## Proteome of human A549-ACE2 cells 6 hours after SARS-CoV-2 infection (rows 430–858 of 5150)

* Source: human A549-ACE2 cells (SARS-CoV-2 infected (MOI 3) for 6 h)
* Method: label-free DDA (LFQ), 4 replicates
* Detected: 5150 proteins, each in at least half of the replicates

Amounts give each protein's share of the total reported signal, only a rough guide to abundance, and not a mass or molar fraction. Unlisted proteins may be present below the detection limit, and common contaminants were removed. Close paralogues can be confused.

gene	abundance (%)
QARS1	0.043
RAB1A	0.043
SMC1A	0.043
MARS1	0.043
GLRX3	0.043
BZW1	0.043
ABCE1	0.042
HNRNPH3	0.042
RSL1D1	0.042
EIF3I	0.042
CBX3	0.042
DIS3	0.042
VARS1	0.042
MRPL12	0.042
PSMC6	0.042
COPB1	0.042
DSTN	0.042
MAPRE1	0.041
PRPS1	0.041
HNRNPDL	0.041
FKBP1A	0.041
MSN	0.041
SMC3	0.041
CSTB	0.041
KTN1	0.041
CKAP5	0.04
PSMD13	0.04
SNRPD3	0.04
PYGL	0.04
RCC2	0.04
UQCRC1	0.04
SRRT	0.04
MTPN	0.04
SF3A3	0.04
AHSA1	0.04
ACAT2	0.04
HEATR1	0.039
PSMA2	0.039
NUMA1	0.039
KIF5B	0.039
RPL21	0.039
IPO4	0.039
HSPB1	0.039
G3BP2	0.039
COX5A	0.038
SNRPD1	0.038
FARSB	0.038
ACTR3	0.038
ADSL	0.038
EIF4B	0.038
SSBP1	0.038
ECHS1	0.037
UBA2	0.037
SNRNP70	0.037
DUT	0.037
TMPO	0.037
PCMT1	0.037
RPL28	0.037
CAPZB	0.037
MKI67	0.037
GTF2I	0.037
FEN1	0.036
DNAJA2	0.036
CHD4	0.036
PSMC2	0.036
CSNK2A1/CSNK2A3	0.036
RTRAF	0.036
AP1B1	0.036
HADHB	0.036
NUP93	0.036
EIF3G	0.036
IDH1	0.035
RANBP2	0.035
RAB7A	0.035
ELAVL1	0.035
KIFC1	0.035
API5	0.035
MTHFD2	0.035
PSMC5	0.035
SEPTIN2	0.035
RPL34	0.035
COX4I1	0.035
DNAJC8	0.035
SMC2	0.035
PSMC3	0.035
AIFM1	0.035
RHOA	0.034
TBCA	0.034
DLD	0.034
EIF3M	0.034
LAP3	0.034
PRDX5	0.034
EIF4G2	0.034
EIF3D	0.034
RPS24	0.034
DDX6	0.034
UBE2I	0.033
PSMB7	0.033
SMC4	0.033
GSR	0.033
TAF15	0.033
NAT10	0.033
WARS1	0.033
ATAD3A	0.033
TCOF1	0.033
PPM1G	0.033
FARSA	0.033
SKP1	0.033
RPL32	0.033
SNRPE	0.032
ACAT1	0.032
PRMT5	0.032
PSMA6	0.032
PSMB1	0.032
EIF2S1	0.032
ACO2	0.032
SRP68	0.032
CALU	0.032
EIF2S2	0.032
MYL12B/MYL9	0.032
PDCD11	0.031
BOLA2	0.031
PDCD5	0.031
HADH	0.031
TOP2A	0.031
STOML2	0.031
AIMP2	0.031
RAB11A	0.031
CHORDC1	0.031
MAP1B	0.031
DDX46	0.031
SRSF2	0.031
SRM	0.031
NOP58	0.031
DCTN1	0.03
UPF1	0.03
UBAP2L	0.03
HUWE1	0.03
FABP5	0.03
BCLAF1	0.03
DPYSL2	0.03
PUF60	0.03
MTREX	0.03
RBM39	0.03
SRRM2	0.03
ANP32B	0.03
COPG1	0.03
USP5	0.03
USP7	0.029
PSMD12	0.029
U2AF1	0.029
SAE1	0.029
NSUN2	0.029
EIF3K	0.029
CTTN	0.029
TARDBP	0.029
NUTF2	0.029
WDR1	0.029
RBM8A	0.029
NAA15	0.029
NOP56	0.029
BSG	0.029
PSMA3	0.029
CKAP4	0.029
COPB2	0.029
TFRC	0.029
PNP	0.029
EIF1	0.028
DDX18	0.028
SERPINH1	0.028
BCAP31	0.028
SARS1	0.028
ESD	0.028
TUBB2B	0.028
TXNDC17	0.028
OTUB1	0.028
DCTPP1	0.028
SLC25A3	0.028
RAD23B	0.028
PSMD10	0.028
RPL35A	0.028
ACTR1A	0.028
TXNRD1	0.028
CDK1	0.028
ABCF2	0.028
GLUD1/GLUD2	0.028
PNN	0.028
SNRPA	0.028
PAFAH1B2	0.028
NCAPD2	0.028
CHCHD5	0.027
BUB3	0.027
NUDT5	0.027
PSMC1	0.027
TSN	0.027
PGM1	0.027
BCCIP	0.027
PDHB	0.027
NOP2	0.027
CDC37	0.027
IDE	0.027
RRP12	0.027
DDOST	0.027
SAFB	0.027
ETFB	0.027
RPA2	0.027
ADAR	0.027
NUDT21	0.027
DSP	0.026
ANP32E	0.026
LARP1	0.026
SMARCA5	0.026
PGRMC1	0.026
RBM4	0.026
PRMT1	0.026
PDLIM1	0.026
PFKM	0.026
RNH1	0.026
RCN1	0.026
ERP29	0.026
GOT1	0.025
AMOT	0.025
PPP2CA	0.025
SNRPD2	0.025
S100A11	0.025
XPO5	0.025
PSIP1	0.025
FKBP3	0.025
MSH6	0.025
HMGB3	0.025
GTPBP4	0.025
EIF5	0.025
LMNB2	0.025
HCFC1	0.025
RRBP1	0.025
PRRC2C	0.025
SFXN1	0.025
SDHA	0.025
GLOD4	0.025
IDH3A	0.025
ATP5PB	0.025
BLVRB	0.025
EIF4H	0.025
SAR1A	0.025
SRSF6	0.025
DCTN2	0.025
SMARCC1	0.024
ETF1	0.024
HARS1	0.024
RBM25	0.024
USP14	0.024
SUMO2	0.024
GSTO1	0.024
HSD17B4	0.024
ADSS2	0.024
TRIM4	0.024
RBM14	0.024
CYB5B	0.024
IARS2	0.024
DHX30	0.024
CDC42	0.024
PSMD3	0.024
SSR4	0.024
BZW2	0.024
UBTF	0.024
CDKN2A	0.024
PFKP	0.024
S100A4	0.024
DSG2	0.023
ARCN1	0.023
PSMD6	0.023
TTLL12	0.023
DBN1	0.023
SNRPA1	0.023
FAU	0.023
SRP72	0.023
CTNNA1	0.023
EDF1	0.023
CNN3	0.023
YWHAH	0.023
TUBA1C	0.023
UBE2V2	0.023
DEK	0.023
SEPTIN9	0.023
CPSF6	0.023
COPS4	0.023
RNPEP	0.022
EWSR1	0.022
CIAPIN1	0.022
VPS35	0.022
SLC25A6	0.022
CKMT1A	0.022
SRP9	0.022
ADH5	0.022
SRSF9	0.022
TXLNA	0.022
ECPAS	0.022
RRM1	0.022
PABPC4	0.022
DNAJC7	0.022
KPNA6	0.022
HTATSF1	0.022
LGALS1	0.022
PSME1	0.022
NARS1	0.022
DNM2	0.022
DIAPH1	0.022
RPL30	0.022
PITPNB	0.021
RPL36	0.021
CNBP	0.021
GRPEL1	0.021
AIMP1	0.021
HAT1	0.021
GNB1	0.021
SNRPB2	0.021
PSMD8	0.021
BAZ1B	0.021
AKAP12	0.021
ELAC2	0.021
SNU13	0.021
CDC5L	0.021
RPA1	0.021
DBI	0.021
CPNE3	0.02
UBE2M	0.02
HMGN1	0.02
TRA2B	0.02
RPL38	0.02
PSAP	0.02
ANXA11	0.02
ACTR2	0.02
CLUH	0.02
ERP44	0.02
SF1	0.02
HNRNPUL2	0.02
FDPS	0.02
CCAR2	0.02
ATP6V1A	0.02
TOMM70	0.02
ATP5PO	0.02
ATXN10	0.02
TFG	0.02
CUL4B	0.02
SRP54	0.02
GRSF1	0.02
U2SURP	0.02
PRPF6	0.02
HSPA4L	0.02
TPM4	0.02
MTHFD1L	0.02
DNMT1	0.02
KPNA3	0.02
NUP205	0.02
SRP14	0.02
ATP1B3	0.02
LYAR	0.02
EIF1AX/EIF1AY	0.02
PSMB4	0.02
ACIN1	0.02
SOD2	0.02
SNRPG/SNRPGP15	0.019
EIF3H	0.019
SAP18	0.019
USO1	0.019
PYCR1	0.019
COX5B	0.019
SEPTIN7	0.019
FSCN1	0.019
ALDOC	0.019
MSH2	0.019
LASP1	0.019
YBX3	0.019
EPB41L2	0.019
GRHPR	0.019
NOMO2/NOMO3	0.019
ELOC	0.019
PPP5C	0.019
CLNS1A	0.019
ALDH7A1	0.019
VDAC3	0.019
RRP1B	0.019
SEC31A	0.019
UNC45A	0.019
TRMT10C	0.019
LRRC47	0.019
DAZAP1	0.019
LETM1	0.018
COPS3	0.018
STUB1	0.018
ANXA4	0.018
MRI1	0.018
TIMM44	0.018
SNW1	0.018
ZNF326	0.018
CSNK2B	0.018
CYB5R3	0.018
COPS2	0.018
ATP5F1D	0.018
UBE2K	0.018
EEF1E1	0.018
THRAP3	0.018
SUB1	0.018
RAB5C	0.018
PSMB2	0.018
PDHA1	0.018
TPM1	0.018
NANS	0.018
PSMA4	0.018
YTHDF2	0.018
CAPNS1	0.018
XRN2	0.018
MAGOHB	0.018
SLC1A5	0.018
DLAT	0.018
PSMB5	0.018
PSMD4	0.018
TMED10	0.018
RTN4	0.018
LMAN1	0.018
RPL35	0.018
CARS1	0.018
ESYT1	0.018
TIMM13	0.018
CAPN2	0.017
FHL1	0.017
HNRNPUL1	0.017
METAP2	0.017
RAP1B/RAP1BL	0.017